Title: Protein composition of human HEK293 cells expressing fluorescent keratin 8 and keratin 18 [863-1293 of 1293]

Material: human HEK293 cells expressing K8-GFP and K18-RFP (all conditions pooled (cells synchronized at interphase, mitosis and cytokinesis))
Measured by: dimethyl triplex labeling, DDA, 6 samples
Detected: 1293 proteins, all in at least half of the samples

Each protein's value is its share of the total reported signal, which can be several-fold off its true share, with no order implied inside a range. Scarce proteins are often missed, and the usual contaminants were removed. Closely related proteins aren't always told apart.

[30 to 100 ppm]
ACBD3 Golgi resident protein GCP60
ACTL6A Actin-like protein 6A
ACTR2 Actin-related protein 2
ACYP1 Acylphosphatase-1
ADK Adenosine kinase
AGPS Alkyldihydroxyacetonephosphate synthase, peroxisomal
AIMP2 Aminoacyl tRNA synthase complex-interacting multifunctional protein 2
AKR1A1 Aldo-keto reductase family 1 member A1
ALDH18A1 Delta-1-pyrroline-5-carboxylate synthase
ANXA7 Annexin A7
AP1G1 AP-1 complex subunit gamma-1
AP2M1 AP-2 complex subunit mu
AP3B1 AP-3 complex subunit beta-1
APEH Acylamino-acid-releasing enzyme
ARL3 ADP-ribosylation factor-like protein 3
ARPC1B Actin-related protein 2/3 complex subunit 1B
ATP5PF ATP synthase peripheral stalk subunit F6, mitochondrial
ATP6V1E1 V-type proton ATPase subunit E 1
BRD2 Bromodomain-containing protein 2
CA8 Carbonic anhydrase-related protein
CARM1 Histone-arginine methyltransferase CARM1
CAST Calpastatin
CCAR1 Cell division cycle and apoptosis regulator protein 1
CDC42 Cell division control protein 42 homolog
CHCHD2/CHCHD2P9 Coiled-coil-helix-coiled-coil-helix domain-containing protein 2
CHERP Calcium homeostasis endoplasmic reticulum protein
CHMP4B Charged multivesicular body protein 4b
CNN3 Calponin-3
COA7 Cytochrome c oxidase assembly factor 7
COX5A Cytochrome c oxidase subunit 5A, mitochondrial
CPSF2 Cleavage and polyadenylation specificity factor subunit 2
CSRP2 Cysteine and glycine-rich protein 2
CTH Cystathionine gamma-lyase
CUTA Protein CutA
CYB5A Cytochrome b5
CYRIB CYFIP-related Rac1 interactor B
DDX20 Probable ATP-dependent RNA helicase DDX20
DDX46 Probable ATP-dependent RNA helicase DDX46
DDX47 Probable ATP-dependent RNA helicase DDX47
DHFR Dihydrofolate reductase
DNM2 Dynamin-2
DSTN Destrin
EBNA1BP2 Probable rRNA-processing protein EBP2
EIF5B Eukaryotic translation initiation factor 5B
ELP1 Elongator complex protein 1
ETFB Electron transfer flavoprotein subunit beta
EXOSC7 Exosome complex component RRP42
FAH Fumarylacetoacetase
FAM136A Protein FAM136A
FARSA Phenylalanine--tRNA ligase alpha subunit
FH Fumarate hydratase, mitochondrial
FKBP5 Peptidyl-prolyl cis-trans isomerase FKBP5
FXR1/FXR2 RNA-binding protein FXR1
G6PD Glucose-6-phosphate 1-dehydrogenase
GALK1 Galactokinase
GAPVD1 GTPase-activating protein and VPS9 domain-containing protein 1
GATAD2B Transcriptional repressor p66-beta
GEMIN5 Gem-associated protein 5
GINS4 DNA replication complex GINS protein SLD5
GMFB/GMFG Glia maturation factor beta
GNB2/GNB4 Guanine nucleotide-binding protein G(I)/G(S)/G(T) subunit beta-2
GPS1 COP9 signalosome complex subunit 1
GRPEL1 GrpE protein homolog 1, mitochondrial
GSR Glutathione reductase, mitochondrial
GTF2F1 General transcription factor IIF subunit 1
GTF3C1 General transcription factor 3C polypeptide 1
H1-0 Histone H1.0
HAGH Hydroxyacylglutathione hydrolase, mitochondrial
HDDC2 5'-deoxynucleotidase HDDC2
HK2 Hexokinase-2
HMGCS1 Hydroxymethylglutaryl-CoA synthase, cytoplasmic
HMGN2 Non-histone chromosomal protein HMG-17
HSPBP1 Hsp70-binding protein 1
HUWE1 E3 ubiquitin-protein ligase HUWE1
IDH3A Isocitrate dehydrogenase [NAD] subunit alpha, mitochondrial
IDI1 Isopentenyl-diphosphate Delta-isomerase 1
IFT27 Intraflagellar transport protein 27 homolog
IMPA1 Inositol monophosphatase 1
ISOC1 Isochorismatase domain-containing protein 1
ITPA Inosine triphosphate pyrophosphatase
KIF5B Kinesin-1 heavy chain
KIFBP KIF-binding protein
KPNA6/KPNA1/KPNA5 Importin subunit alpha-7
LARP1 La-related protein 1
LASP1 LIM and SH3 domain protein 1
LRRC47 Leucine-rich repeat-containing protein 47
LRRFIP1 Leucine-rich repeat flightless-interacting protein 1
LSM3 U6 snRNA-associated Sm-like protein LSm3
LSM8 U6 snRNA-associated Sm-like protein LSm8
MAGED2 Melanoma-associated antigen D2
MAK16 Protein MAK16 homolog
MAP4 Microtubule-associated protein 4
MCM5 DNA replication licensing factor MCM5
METAP2 Methionine aminopeptidase 2
MPI Mannose-6-phosphate isomerase
MPST 3-mercaptopyruvate sulfurtransferase
MRE11 Double-strand break repair protein MRE11
MRI1 Methylthioribose-1-phosphate isomerase
MRTO4 mRNA turnover protein 4 homolog
MSH2 DNA mismatch repair protein Msh2
MTA2 Metastasis-associated protein MTA2
NAA10 N-alpha-acetyltransferase 10
NCAPH Condensin complex subunit 2
NCBP1 Nuclear cap-binding protein subunit 1
NDUFAB1 Acyl carrier protein, mitochondrial
NDUFS3 NADH dehydrogenase [ubiquinone] iron-sulfur protein 3, mitochondrial
NIT2 Omega-amidase NIT2
NKAP/NKAPL NF-kappa-B-activating protein
NMT1 Glycylpeptide N-tetradecanoyltransferase 1
NPM3 Nucleoplasmin-3
NSUN2 RNA cytosine C(5)-methyltransferase NSUN2
NT5DC1 5'-nucleotidase domain-containing protein 1
NTMT1 N-terminal Xaa-Pro-Lys N-methyltransferase 1
NTPCR Cancer-related nucleoside-triphosphatase
NUCKS1 Nuclear ubiquitous casein and cyclin-dependent kinase substrate 1
NUDCD2 NudC domain-containing protein 2
NUMA1 Nuclear mitotic apparatus protein 1
NUP50 Nuclear pore complex protein Nup50
NUP62 Nuclear pore glycoprotein p62
OSBP Oxysterol-binding protein 1
PABPN1 Polyadenylate-binding protein 2
PACSIN2 Protein kinase C and casein kinase substrate in neurons protein 2
PELP1 Proline-, glutamic acid- and leucine-rich protein 1
PFKP ATP-dependent 6-phosphofructokinase, platelet type
PGP Glycerol-3-phosphate phosphatase
PHF5A PHD finger-like domain-containing protein 5A
PIN4 Peptidyl-prolyl cis-trans isomerase NIMA-interacting 4
PITPNB Phosphatidylinositol transfer protein beta isoform
PLIN3 Perilipin-3
PLPBP Pyridoxal phosphate homeostasis protein
POLR1C DNA-directed RNA polymerases I and III subunit RPAC1
PPID Peptidyl-prolyl cis-trans isomerase D
PPIL1 Peptidyl-prolyl cis-trans isomerase-like 1
PPP1CC Serine/threonine-protein phosphatase PP1-gamma catalytic subunit
PPP1R14B Protein phosphatase 1 regulatory subunit 14B
PPP1R7 Protein phosphatase 1 regulatory subunit 7
PPP2R2A/PPP2R2D/PPP2R2B/… Serine/threonine-protein phosphatase 2A 55 kDa regulatory subunit B alpha isoform
PREPL Prolyl endopeptidase-like
PRMT3 Protein arginine N-methyltransferase 3
PRPSAP2/PRPSAP1 Phosphoribosyl pyrophosphate synthase-associated protein 2
PSAP Prosaposin
PSMD12 26S proteasome non-ATPase regulatory subunit 12
PSMD8 26S proteasome non-ATPase regulatory subunit 8
PTPA Serine/threonine-protein phosphatase 2A activator
PYCR1 Pyrroline-5-carboxylate reductase 1, mitochondrial
PYCR2 Pyrroline-5-carboxylate reductase 2
PYM1 Partner of Y14 and mago
QKI KH domain-containing RNA-binding protein QKI
RAB14 Ras-related protein Rab-14
RALY RNA-binding protein Raly
RANBP2 E3 SUMO-protein ligase RanBP2
RAVER1 Ribonucleoprotein PTB-binding 1
RCN2 Reticulocalbin-2
RECQL ATP-dependent DNA helicase Q1
RFC2 Replication factor C subunit 2
RFC4 Replication factor C subunit 4
RNF2 E3 ubiquitin-protein ligase RING2
RNPS1 RNA-binding protein with serine-rich domain 1
RO60 RNA-binding protein RO60
RPE Ribulose-phosphate 3-epimerase
SAMHD1 Deoxynucleoside triphosphate triphosphohydrolase SAMHD1
SCFD1 Sec1 family domain-containing protein 1
SCRN1 Secernin-1
SEC23A Protein transport protein Sec23A
SEPTIN8 Septin-8
SEPTIN9 Septin-9
SF3B4 Splicing factor 3B subunit 4
SH3BGRL Adapter SH3BGRL
SH3GL1 Endophilin-A2
SKP1 S-phase kinase-associated protein 1
SLC3A2 Amino acid transporter heavy chain SLC3A2
SLC4A1AP Kanadaptin
SLIRP SRA stem-loop-interacting RNA-binding protein, mitochondrial
SMC4 Structural maintenance of chromosomes protein 4
SNAP29 Synaptosomal-associated protein 29
SNRPF Small nuclear ribonucleoprotein F
SNRPG/SNRPGP15 Small nuclear ribonucleoprotein G
SPART Spartin
SRP68 Signal recognition particle subunit SRP68
SRPK1 SRSF protein kinase 1
SRSF5 Serine/arginine-rich splicing factor 5
STK26 Serine/threonine-protein kinase 26
TBCB Tubulin-folding cofactor B
THOC3 THO complex subunit 3
TIAL1 Nucleolysin TIAR
TIMM13 Mitochondrial import inner membrane translocase subunit Tim13
TKFC Triokinase/FMN cyclase
TMPO Lamina-associated polypeptide 2, isoform alpha
TMSB10 Thymosin beta-10
TPD52 Tumor protein D52
TPM4 Tropomyosin alpha-4 chain
TPP1 Tripeptidyl-peptidase 1
TRA2A Transformer-2 protein homolog alpha
TTC1 Tetratricopeptide repeat protein 1
TUBB6 Tubulin beta-6 chain
TUBG1/TUBG2 Tubulin gamma-1 chain
TWF1 Twinfilin-1
UBA6 Ubiquitin-like modifier-activating enzyme 6
UBE2K Ubiquitin-conjugating enzyme E2 K
UBE2O (E3-independent) E2 ubiquitin-conjugating enzyme
UCK2/UCK1 Uridine-cytidine kinase 2
UNC45A Protein unc-45 homolog A
UQCRC2 Cytochrome b-c1 complex subunit 2, mitochondrial
UQCRH Cytochrome b-c1 complex subunit 6, mitochondrial
UROD Uroporphyrinogen decarboxylase
UTP18 U3 small nucleolar RNA-associated protein 18 homolog
VTA1 Vacuolar protein sorting-associated protein VTA1 homolog
WDR12 Ribosome biogenesis protein WDR12
WDR43 WD repeat-containing protein 43
WDR77 Methylosome protein WDR77
XPO5 Exportin-5
ZC3H14 Zinc finger CCCH domain-containing protein 14

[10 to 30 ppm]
ACOT7 Cytosolic acyl coenzyme A thioester hydrolase
ADAR Double-stranded RNA-specific adenosine deaminase
ADD1 Alpha-adducin
ADRM1 Proteasomal ubiquitin receptor ADRM1
AK1/AK5 Adenylate kinase isoenzyme 1
AKR7A2/AKR7L Aflatoxin B1 aldehyde reductase member 2
AP2A1/AP2A2 AP-2 complex subunit alpha-1
ARMT1 Damage-control phosphatase ARMT1
ATOX1 Copper transport protein ATOX1
ATXN2L Ataxin-2-like protein
BAG2 BAG family molecular chaperone regulator 2
BAX Apoptosis regulator BAX
BCAS2 Pre-mRNA-splicing factor SPF27
CALD1 Caldesmon
CD2BP2 CD2 antigen cytoplasmic tail-binding protein 2
CD81 CD81 antigen
CDK4 Cyclin-dependent kinase 4
CHMP2B Charged multivesicular body protein 2b
CLPB Mitochondrial disaggregase
CNDP2 Cytosolic non-specific dipeptidase
COLGALT1 Procollagen galactosyltransferase 1
COPS3 COP9 signalosome complex subunit 3
CORO1B Coronin-1B
COX7A2 Cytochrome c oxidase subunit 7A2, mitochondrial
CSTF3 Cleavage stimulation factor subunit 3
CTNNBL1 Beta-catenin-like protein 1
CTR9 RNA polymerase-associated protein CTR9 homolog
CYFIP1/CYFIP2 Cytoplasmic FMR1-interacting protein 1
DBNL Drebrin-like protein
DDOST Dolichyl-diphosphooligosaccharide--protein glycosyltransferase 48 kDa subunit
DDX18 ATP-dependent RNA helicase DDX18
DDX23 Probable ATP-dependent RNA helicase DDX23
DLAT Dihydrolipoyllysine-residue acetyltransferase component of pyruvate dehydrogenase complex, mitochondrial
DLST Dihydrolipoyllysine-residue succinyltransferase component of 2-oxoglutarate dehydrogenase complex, mitochondrial
DNAH5 Dynein axonemal heavy chain 5
DNAJC9 DnaJ homolog subfamily C member 9
DNM1L Dynamin-1-like protein
DPYSL2 Dihydropyrimidinase-related protein 2
DSG2 Desmoglein-2
EIF2B1 Translation initiation factor eIF2B subunit alpha
ENOPH1 Enolase-phosphatase E1
ENY2 Transcription and mRNA export factor ENY2
EPB41 Protein 4.1
ERP44 Endoplasmic reticulum resident protein 44
EXOSC1 Exosome complex component CSL4
EXOSC4 Exosome complex component RRP41
FIP1L1 Pre-mRNA 3'-end-processing factor FIP1
FKBP1A Peptidyl-prolyl cis-trans isomerase FKBP1A
FLNC Filamin-C
FTSJ3 pre-rRNA 2'-O-ribose RNA methyltransferase FTSJ3
GATD3 Glutamine amidotransferase-like class 1 domain-containing protein 3, mitochondrial
GGPS1 Geranylgeranyl pyrophosphate synthase
GLUL Glutamine synthetase
GMDS GDP-mannose 4,6 dehydratase
GMPR2 GMP reductase 2
GRWD1 Glutamate-rich WD repeat-containing protein 1
GSS Glutathione synthetase
GSTK1 Glutathione S-transferase kappa 1
GSTM3 Glutathione S-transferase Mu 3
HADHA Trifunctional enzyme subunit alpha, mitochondrial
HDAC2 Histone deacetylase 2
HDGFL2 Hepatoma-derived growth factor-related protein 2
HEATR1 HEAT repeat-containing protein 1
HEBP2 Heme-binding protein 2
HINT2 Adenosine 5'-monophosphoramidase HINT2
HK1 Hexokinase-1
HMBS Porphobilinogen deaminase
HNRNPH2 Heterogeneous nuclear ribonucleoprotein H2
HSPA14 Heat shock 70 kDa protein 14
IDH3B Isocitrate dehydrogenase [NAD] subunit beta, mitochondrial
IGF2BP3 Insulin-like growth factor 2 mRNA-binding protein 3
IK Protein Red
IMMT MICOS complex subunit MIC60
IPO9 Importin-9
LAMTOR1 Ragulator complex protein LAMTOR1
LIN7C Protein lin-7 homolog C
LSM1 U6 snRNA-associated Sm-like protein LSm1
LYAR Cell growth-regulating nucleolar protein
MCMBP Mini-chromosome maintenance complex-binding protein
MCTS1 Malignant T-cell-amplified sequence 1
MOB1B/MOB1A MOB kinase activator 1B
MPHOSPH10 U3 small nucleolar ribonucleoprotein protein MPP10
MSH6 DNA mismatch repair protein Msh6
MT-CO2 Cytochrome c oxidase subunit 2
MTHFD2 Bifunctional methylenetetrahydrofolate dehydrogenase/cyclohydrolase, mitochondrial
MYG1 MYG1 exonuclease
NAE1 NEDD8-activating enzyme E1 regulatory subunit
NCAPD2 Condensin complex subunit 1
NCOA5 Nuclear receptor coactivator 5
NDUFA5 NADH dehydrogenase [ubiquinone] 1 alpha subcomplex subunit 5
NIF3L1 NIF3-like protein 1
NUP155 Nuclear pore complex protein Nup155
NUP205 Nuclear pore complex protein Nup205
NUP54 Nucleoporin p54
P3H1 Prolyl 3-hydroxylase 1
PABPC4 Polyadenylate-binding protein 4
PAIP1 Polyadenylate-binding protein-interacting protein 1
PAK2/PAK3/PAK1 Serine/threonine-protein kinase PAK 2
PDCD6 Programmed cell death protein 6
PDCL3 Phosducin-like protein 3
PDE12 2',5'-phosphodiesterase 12
PDHA1 Pyruvate dehydrogenase E1 component subunit alpha, somatic form, mitochondrial
PDXK Pyridoxal kinase
PDXP Chronophin
PFDN4 Prefoldin subunit 4
PFDN6 Prefoldin subunit 6
PFKL ATP-dependent 6-phosphofructokinase, liver type
PGAM5 Serine/threonine-protein phosphatase PGAM5, mitochondrial
PGM3 Phosphoacetylglucosamine mutase
PHPT1 14 kDa phosphohistidine phosphatase
PMVK Phosphomevalonate kinase
POLD1 DNA polymerase delta catalytic subunit
POLD2 DNA polymerase delta subunit 2
POLE3 DNA polymerase epsilon subunit 3
PRKAR1A cAMP-dependent protein kinase type I-alpha regulatory subunit
PRKRA Interferon-inducible double-stranded RNA-dependent protein kinase activator A
PRP4K Serine/threonine-protein kinase PRP4 homolog
PSIP1 PC4 and SFRS1-interacting protein
PTPN11 Tyrosine-protein phosphatase non-receptor type 11
PWP1 Periodic tryptophan protein 1 homolog
RAB10 Ras-related protein Rab-10
RAB5C/RAB5A/RAB5B Ras-related protein Rab-5C
RAP1GDS1 Rap1 GTPase-GDP dissociation stimulator 1
REXO2 Oligoribonuclease, mitochondrial
RNF213 E3 ubiquitin-protein ligase RNF213
RRM2 Ribonucleoside-diphosphate reductase subunit M2
RRP1B Ribosomal RNA processing protein 1 homolog B
SART3 Spliceosome associated factor 3, U4/U6 recycling protein
SEC23IP SEC23-interacting protein
SEC31A Protein transport protein Sec31A
SERPINB6 Serpin B6
SF3A2 Splicing factor 3A subunit 2
SH3GLB1/SH3GLB2 Endophilin-B1
SMARCE1 SWI/SNF-related matrix-associated actin-dependent regulator of chromatin subfamily E member 1
SMC3 Structural maintenance of chromosomes protein 3
SMS Spermine synthase
SNX1 Sorting nexin-1
SNX12 Sorting nexin-12
SNX3 Sorting nexin-3
SNX5 Sorting nexin-5
SORD Sorbitol dehydrogenase
TFRC Transferrin receptor protein 1
TOMM34 Mitochondrial import receptor subunit TOM34
TRIM25 E3 ubiquitin/ISG15 ligase TRIM25
TRIP13 Pachytene checkpoint protein 2 homolog
TSNAX Translin-associated protein X
TWF2 Twinfilin-2
UBE2C Ubiquitin-conjugating enzyme E2 C
UBTF Nucleolar transcription factor 1
UGP2 UTP--glucose-1-phosphate uridylyltransferase
USP15/USP4 Ubiquitin carboxyl-terminal hydrolase 15
USP7 Ubiquitin carboxyl-terminal hydrolase 7
WDR18 WD repeat-containing protein 18
WDR5 WD repeat-containing protein 5
WDR82 WD repeat-containing protein 82
XPNPEP1 Xaa-Pro aminopeptidase 1
XPO7 Exportin-7
XPOT Exportin-T
YLPM1 YLP motif-containing protein 1

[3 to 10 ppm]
BAG6 Large proline-rich protein BAG6
CARS1 Cysteine--tRNA ligase, cytoplasmic
CDK5 Cyclin-dependent kinase 5
CHCHD3 MICOS complex subunit MIC19
COMT Catechol O-methyltransferase
CUL4B/CUL4A Cullin-4B
DCUN1D5 DCN1-like protein 5
DENR Density-regulated protein
DNAAF5 Dynein axonemal assembly factor 5
DRG1 Developmentally-regulated GTP-binding protein 1
DYNC1LI2 Cytoplasmic dynein 1 light intermediate chain 2
EFHD2 EF-hand domain-containing protein D2
FAM98B Protein FAM98B
GCLM Glutamate--cysteine ligase regulatory subunit
GSTM2/GSTM4/GSTM1 Glutathione S-transferase Mu 2
GTF2F2 General transcription factor IIF subunit 2
HEATR3 HEAT repeat-containing protein 3
IDH2 Isocitrate dehydrogenase [NADP], mitochondrial
INA Alpha-internexin
KCTD12 BTB/POZ domain-containing protein KCTD12
KPNA3 Importin subunit alpha-4
LAS1L Ribosomal biogenesis protein LAS1L
LYPLAL1 Lysophospholipase-like protein 1
MRPS23 Small ribosomal subunit protein mS23
MTCH2 Mitochondrial carrier homolog 2
MYBBP1A Myb-binding protein 1A
NLE1 Notchless protein homolog 1
NPLOC4 Nuclear protein localization protein 4 homolog
NUP133 Nuclear pore complex protein Nup133
PAPOLA Poly(A) polymerase alpha
PAPSS1 Bifunctional 3'-phosphoadenosine 5'-phosphosulfate synthase 1
PES1 Pescadillo homolog
PEX19 Peroxisomal biogenesis factor 19
PLRG1 Pleiotropic regulator 1
POP1 Ribonucleases P/MRP protein subunit POP1
PYCR3 Pyrroline-5-carboxylate reductase 3
RAB3GAP2 Rab3 GTPase-activating protein non-catalytic subunit
RIOX2 Ribosomal oxygenase 2
RNASEH2A Ribonuclease H2 subunit A
RPN1 Dolichyl-diphosphooligosaccharide--protein glycosyltransferase subunit 1
RRP12 RRP12-like protein
RRP15 RRP15-like protein
SMNDC1 Survival of motor neuron-related-splicing factor 30
SNRPE Small nuclear ribonucleoprotein E
SON Protein SON
SPAG9 C-Jun-amino-terminal kinase-interacting protein 4
SSU72 RNA polymerase II subunit A C-terminal domain phosphatase SSU72
UFL1 E3 UFM1-protein ligase 1
VDAC3 Non-selective voltage-gated ion channel VDAC3
ZPR1 Zinc finger protein ZPR1

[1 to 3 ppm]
DDX27 Probable ATP-dependent RNA helicase DDX27
ERLIN1/ERLIN2 Erlin-1
EXOSC5 Exosome complex component RRP46
GNS N-acetylglucosamine-6-sulfatase
MCRIP1 Mapk-regulated corepressor-interacting protein 1
PDCD4 Programmed cell death protein 4
RAC1/RAC3 Ras-related C3 botulinum toxin substrate 1
SNX6 Sorting nexin-6
SRRM1 Serine/arginine repetitive matrix protein 1
STUB1 E3 ubiquitin-protein ligase CHIP